== SPBC13G1.09 (Uncharacterized protein C13G1.09), Schizosaccharomyces pombe ==

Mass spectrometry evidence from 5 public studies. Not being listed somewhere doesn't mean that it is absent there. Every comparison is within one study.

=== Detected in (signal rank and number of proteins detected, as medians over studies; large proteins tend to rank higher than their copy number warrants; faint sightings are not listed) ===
- cultured cells: #1100 of 2400 (3 studies, 880 to 1100)

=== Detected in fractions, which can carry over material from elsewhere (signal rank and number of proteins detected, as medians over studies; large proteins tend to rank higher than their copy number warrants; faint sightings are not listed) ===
- cultured cells, culture medium: #470 of 2800 (1 study)

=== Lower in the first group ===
- Schizosaccharomyces pombe whole-cell lysates | phosphate-free medium for 4 h vs before starvation | 1.4×
- Schizosaccharomyces pombe whole-cell lysates | phosphate-free medium for 8 h vs before starvation | 2.1×
- Schizosaccharomyces pombe whole-cell lysates | phosphate-free medium for 12 h vs before starvation | 2.3×
- Schizosaccharomyces pombe whole-cell lysates | phosphate-free medium for 24 h vs before starvation | 2.4×
- culture medium of Schizosaccharomyces pombe cells grown in defined synthetic medium for 12 h | phosphate starvation for 12 h vs phosphate-replete medium | 1.9× (n=3)